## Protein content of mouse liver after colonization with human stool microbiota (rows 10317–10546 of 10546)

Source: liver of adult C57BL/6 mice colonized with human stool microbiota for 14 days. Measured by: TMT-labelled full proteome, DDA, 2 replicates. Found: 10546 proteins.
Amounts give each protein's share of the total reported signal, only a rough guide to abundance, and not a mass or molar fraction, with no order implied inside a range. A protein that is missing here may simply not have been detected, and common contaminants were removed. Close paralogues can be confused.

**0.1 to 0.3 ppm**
* Beta-alanine-activating enzyme (Aasdh)
* ATP-dependent translocase ABCB1 (Abcb1b)
* Activin receptor type-1C (Acvr1c)
* Alcohol dehydrogenase 6A (class V) (Adh6a)
* Apoptosis-enhancing nuclease (Aen)
* AF4/FMR2 family member 1 (Aff1)
* Ankyrin-repeat and fibronectin type III domain-containing 1 (Ankfn1)
* Anoctamin-9 (Ano9)
* Rho GTPase-activating protein 28 (Arhgap28)
* Sarcoplasmic/endoplasmic reticulum calcium ATPase regulator ARLN (Arln)
* Ankyrin repeat and SOCS box protein 7 (Asb7)
* Asparagine synthetase domain-containing protein 1 (Asnsd1)
* Putative Polycomb group protein ASXL2 (Asxl2)
* ATPase family AAA domain-containing protein 2 (Atad2)
* Transcription regulator protein BACH2 (Bach2)
* BCL-6 corepressor (Bcor)
* BCL-6 corepressor-like protein 1 (Bcorl1)
* BRD4-interacting chromatin-remodeling complex-associated protein-like (Bicral)
* Cathelicidin antimicrobial peptide (Camp)
* Calpain-10 (Capn10)
* Zinc finger protein castor homolog 1 (Casz1)
* Cyclin-dependent kinase 4 inhibitor D (Cdkn2d)
* Centrosomal protein of 162 kDa (Cep162)
* Centrosomal protein of 164 kDa (Cep164)
* Centrosomal protein 192 (Cep192)
* Centrosomal protein 20 (Cep20)
* Cilia- and flagella-associated protein 74 (Cfap74)
* Cilia- and flagella-associated protein 97 (Cfap97)
* Serine/threonine-protein kinase ICK (Cilk1)
* C-type lectin domain family 1 member B (Clec1b)
* Ceroid-lipofuscinosis, neuronal 6 (Cln6)
* Collagen alpha-1(XXV) chain (Col25a1)
* Collagen alpha-4(VI) chain (Col6a4)
* Corticoliberin (Crh)
* Citrate synthase (Csl)
* Cytochrome P450 26B1 (Cyp26b1)
* Cytochrome P450 3A16 (Cyp3a16)
* Dysbindin domain-containing protein 1 (Dbndd1)
* DNA replication ATP-dependent helicase/nuclease DNA2 (Dna2)
* Dynein axonemal assembly factor 11 (Dnaaf11)
* DnaJ homolog subfamily C member 14 (Dnajc14)
* Docking protein 3 (Dok3)
* Protein Dok-7 (Dok7)
* Dual specificity protein phosphatase 19 (Dusp19)
* Transcription factor E4F1 (E4f1)
* Transcription factor COE3 (Ebf3)
* Ephrin type-A receptor 1 (Epha1)
* Ephrin type-A receptor 3 (Epha3)
* Epidermal growth factor receptor kinase substrate 8-like protein 3 (Eps8l3)
* DNA excision repair protein ERCC-6-like 2 (Ercc6l2)
* ETS translocation variant 3 (Etv3)
* Exonuclease V (Exo5)
* Exostosin-like 1 (Extl1)
* Protein FAM83G (Fam83g)
* Polypeptide N-acetylgalactosaminyltransferase (Galnt9)
* GRB2-associated and regulator of MAPK protein 2 (Garem2)
* Glycerophosphoinositol inositolphosphodiesterase GDPD2 (Gdpd2)
* Glutamine--fructose-6-phosphate aminotransferase [isomerizing] 2 (Gfpt2)
* Glycoprotein integral membrane protein 1 (Ginm1)
* G patch domain and ankyrin repeat-containing protein 1 (Gpank1)
* G-protein coupled receptor 62 (Gpr62)
* General transcription factor II-I repeat domain-containing protein 1 (Gtf2ird1)
* Proheparin-binding EGF-like growth factor (Hbegf)
* Hemicentin-1 (Hmcn1)
* Heparan sulfate glucosamine 3-O-sulfotransferase 1 (Hs3st1)
* Intermediate filament family orphan 2 (Iffo2)
* DNA-binding protein Ikaros (Ikzf1)
* Interleukin-17 receptor D (Il17rd)
* Inhibin beta E chain (Inhbe)
* INO80 complex subunit C (Ino80c)
* Integrator complex subunit 6-like (Ints6l)
* Interleukin-1 receptor-associated kinase 3 (Irak3)
* Protein jagged-1 (Jag1)
* Potassium channel subfamily K member 4 (Kcnk4)
* BTB/POZ domain-containing protein KCTD6 (Kctd6)
* BTB/POZ domain-containing protein KCTD7 (Kctd7)
* Kinesin-like protein KIF26B (Kif26b)
* Kinesin-like protein (Kifc5b)
* Beta-klotho (Klb)
* Kelch domain-containing protein 8A (Klhdc8a)
* Histone-lysine N-methyltransferase KMT5B (Kmt5b)
* Protein Lines homolog 1 (Lins1)
* Protein LRATD1 (Lratd1)
* Leucine-rich repeats and immunoglobulin-like domains protein 2 (Lrig2)
* Low-density lipoprotein receptor-related protein 10 (Lrp10)
* Low-density lipoprotein receptor-related protein 12 (Lrp12)
* Leucine-rich repeat and WD repeat-containing protein 1 (LRWD1)
* Calcium uniporter regulatory subunit MCUb, mitochondrial (Mcub)
* Multiple epidermal growth factor-like domains protein 10 (Megf10)
* tRNA N(3)-cytidine methyltransferase METTL8, mitochondrial (Mettl8)
* RNA-binding protein MEX3D (Mex3d)
* Alpha-1,3-mannosyl-glycoprotein 4-beta-N-acetylglucosaminyltransferase A (Mgat4a)
* Proliferation marker protein Ki-67 (Mki67)
* MutL homolog 3 (Mlh3)
* MLX-interacting protein (Mlxip)
* Membrane metallo-endopeptidase-like 1 (Mmel1)
* Metallophosphoesterase 1 (Mppe1)
* RNA-binding protein Musashi homolog 1 (Msi1)
* Nucleosome assembly protein 1-like 3 (Nap1l3)
* Bifunctional heparan sulfate N-deacetylase/N-sulfotransferase 4 (Ndst4)
* Neuroepithelial cell-transforming gene 1 protein (Net1)
* Neurogenic differentiation factor 2 (Neurod2)
* Noggin (Nog)
* Neuronal PAS domain-containing protein 2 (Npas2)
* Nuclear receptor subfamily 4 group A member 3 (Nr4a3)
* Endonuclease III-like protein 1 (Nthl1)
* Oligodendrocyte transcription factor 2 (Olig2)
* Origin recognition complex subunit 2 (Orc2)
* PABIR family member 2 (Pabir2)
* Paired box protein Pax-6 (Pax6)
* Protocadherin beta 17 (Pcdhb17)
* Protocadherin gamma A6 (Pcdhga6)
* Cone cGMP-specific 3',5'-cyclic phosphodiesterase subunit alpha' (Pde6c)
* Sesquipedalian-1 (Pheta1)
* PHD finger protein 20 (Phf20)
* Protein PHTF2 (Phtf2)
* Phosphoinositide-3-kinase-interacting protein 1 (Pik3ip1)
* Secretory phospholipase A2 receptor (Pla2r1)
* Phospholipase B1, membrane-associated (Plb1)
* Pleckstrin-2 (Plek2)
* Xaa-Arg dipeptidase (Pm20d2)
* Protection of telomeres protein 1 (Pot1b)
* Protein phosphatase 1J (Ppm1j)
* PR domain zinc finger protein 15 (Prdm15)
* PWWP domain-containing protein 2B (Pwwp2b)
* Uncharacterized protein C3orf38 homolog (Q3TTL0)
* Uncharacterized protein KIAA0825 homolog (Q3UPC7)
* Uncharacterized protein C8orf34 homolog (Q8BZJ8)
* Uncharacterized protein C2orf42 homolog (Q8R3C1)
* Uncharacterized protein C9orf40 homolog (Q8VCE4)
* R3H domain-containing protein 4 (R3hdm4)
* Ras-related protein Rab-19 (Rab19)
* Ras-related protein Rab-39A (Rab39a)
* Ribonucleoprotein PTB-binding 2 (Raver2)
* RNA binding protein fox-1 homolog 1 (Rbfox1)
* Probable RNA-binding protein 18 (Rbm18)
* ATP-dependent DNA helicase Q4 (Recql4)
* Rho-related BTB domain-containing protein 1 (Rhobtb1)
* Rearranged L-myc fusion sequence (Rlf)
* Ribonuclease K6 (Rnase6)
* Sterile alpha motif domain-containing protein 10 (Samd10)
* Serine/threonine-protein kinase SBK1 (Sbk1)
* Sodium channel modifier 1 (Scnm1)
* Serpin B5 (Serpinb5)
* NK21B (Serpinb9g)
* Histone-lysine N-methyltransferase SETMAR (Setmar)
* Serine/threonine-protein kinase SIK1 (Sik1)
* Solute carrier family 13 (sodium/sulfate symporters), member 4 (Slc13a4)
* Sodium-dependent phosphate transport protein 2B (Slc34a2)
* Solute carrier family 35 member D3 (Slc35d3)
* Anion exchange protein 4 (Slc4a9)
* Single-pass membrane and coiled-coil domain-containing protein 3 (Smco3)
* snRNA-activating protein complex subunit 4 (Snapc4)
* Leukosialin (Spn)
* Spondin-2 (Spon2)
* Signal peptide peptidase-like 3 (Sppl3)
* Extracellular sulfatase Sulf-2 (Sulf2)
* Transcriptional protein SWT1 (Swt1)
* Chemokine-like protein TAFA-2 (Tafa2)
* Threonine aspartase 1 (Tasp1)
* Thyroid hormone receptor beta (Thrb)
* Toll-like receptor 13 (Tlr13)
* Transmembrane protein 52B (Tmem52b)
* Meckelin (Tmem67)
* Poly [ADP-ribose] polymerase tankyrase-2 (Tnks2)
* Tubulin monoglutamylase TTLL4 (Ttll4)
* UL16-binding protein 1 (Ulbp1)
* Netrin receptor UNC5B (Unc5b)
* Uroplakin-3b (Upk3b)
* Ubiquitin carboxyl-terminal hydrolase 21 (Usp21)
* V-set and transmembrane domain-containing protein 4 (Vstm4)
* Zinc finger and BTB domain-containing protein 1 (Zbtb1)
* Zinc finger and BTB domain-containing protein 46 (Zbtb46)
* Palmitoyltransferase ZDHHC2 (Zdhhc2)
* Palmitoyltransferase ZDHHC4 (Zdhhc4)
* Zinc finger protein ZFAT (Zfat)
* Zinc finger protein 217 (Zfp217)
* Zinc finger protein 395 (Zfp395)
* Zinc finger, MYM domain-containing 1 (Zmym1)
* Zinc finger protein 277 (Znf277)
* Zinc finger protein 628 (Znf628)

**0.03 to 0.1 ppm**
* Protein ABHD14A (Abhd14a)
* N-acetyl-beta-glucosaminyl-glycoprotein 4-beta-N-acetylgalactosaminyltransferase 1 (B4galnt4)
* B-cell CLL/lymphoma 9 protein (Bcl9)
* Class E basic helix-loop-helix protein 22 (Bhlhe22)
* Carbonic anhydrase-related protein 11 (Ca11)
* Coiled-coil domain-containing protein 30 (Ccdc30)
* Centrosomal protein of 95 kDa (Cep95)
* Band 4.1-like protein 4A (Epb41l4a)
* FH2 domain-containing protein 1 (Fhdc1)
* FERM and PDZ domain-containing protein 1 (Frmpd1)
* Galactosylceramide sulfotransferase (Gal3st1)
* Heparan sulfate glucosamine 3-O-sulfotransferase 3A1 (Hs3st3a1)
* Interferon alpha/beta receptor 1 (Ifnar1)
* Transcription factor Jun (Jun)
* Kielin/chordin-like protein (Kcp)
* Potassium channel tetramerisation domain-containing 14 (Kctd14)
* LBH domain-containing 2 (Lbhd2)
* Galectin-12 (Lgals12)
* Limb region 1 protein (Lmbr1)
* Myeloid/lymphoid or mixed-lineage leukemia (Mllt6)
* Nuclear factor of activated T-cells, cytoplasmic 2 (Nfatc2)
* Pro-neuregulin-2, membrane-bound isoform (Nrg2)
* Protocadherin beta 1 (Pcdhb1)
* Protocadherin gamma A9 (Pcdhga9)
* Proline-rich nuclear receptor coactivator 1 (Pnrc1)
* Protein phosphatase 1D (Ppm1d)
* Histone-lysine N-methyltransferase PRDM16 (Prdm16)
* PRELI domain containing protein 3B (Prelid3b)
* Patched domain-containing protein 4 (Ptchd4)
* Ran-binding protein 3-like (Ranbp3l)
* E3 ubiquitin-protein ligase RNF19A (Rnf19a)
* Sal-like protein 1 (Sall1)
* Proton-coupled amino acid transporter 2 (Slc36a2)
* Zinc transporter ZIP5 (Slc39a5)
* Mothers against decapentaplegic homolog 9 (Smad9)
* Protein spire homolog 2 (Spire2)
* SPRY domain-containing SOCS box protein 2 (Spsb2)
* Serine/threonine/tyrosine-interacting protein (Styx)
* Transcription factor SPT20 homolog (Supt20h)
* Sushi domain-containing protein 3 (Susd3)
* Transcription factor EC (Tfec)
* Transmembrane protease serine 2 (Tmprss2)
* E3 ubiquitin-protein ligase TRIM45 (Trim45)
* Transient receptor potential cation channel subfamily V member 5 (Trpv5)
* Teashirt homolog 3 (Tshz3)
* Tetratricopeptide repeat protein 23 (Ttc23)
* Zinc finger protein 799 (Zfp799)
* Zinc finger protein 276 (Znf276)

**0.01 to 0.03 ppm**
* Zinc finger protein 827 (Znf827)